Mouse bone marrow-derived macrophages fed live E. coli (MOI 25) versus untreated controls at 18 h

Mouse bone marrow-derived macrophages were exposed to live, 13C-labelled E. coli at a multiplicity of infection of 25 and compared after 18 hours with untreated macrophages. The strain is a thymidine-requiring mutant, which limits its growth outside the supplemented medium. Uningested bacteria were washed away shortly after contact, and metabolites were measured by reversed-phase LC-MS in positive ion mode.

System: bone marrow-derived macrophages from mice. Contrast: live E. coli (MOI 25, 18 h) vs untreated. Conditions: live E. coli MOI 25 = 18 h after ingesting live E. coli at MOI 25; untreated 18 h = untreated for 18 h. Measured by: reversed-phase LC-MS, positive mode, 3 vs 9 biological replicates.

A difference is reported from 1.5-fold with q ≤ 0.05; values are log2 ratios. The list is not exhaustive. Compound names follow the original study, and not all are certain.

Of 77 compounds compared, 3 were higher and none lower in “live E. coli MOI 25” than in “untreated 18 h”.

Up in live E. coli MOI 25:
Cadaverine: +5.2, 3/3 agree; Dimethylglycine: +3.1, 3/3 agree; Aspartic acid: +1.6, 3/3 agree.

Cadaverine, a polyamine produced by bacterial lysine decarboxylases, shows the largest rise and probably comes from the ingested bacteria. Dimethylglycine and aspartate also increase.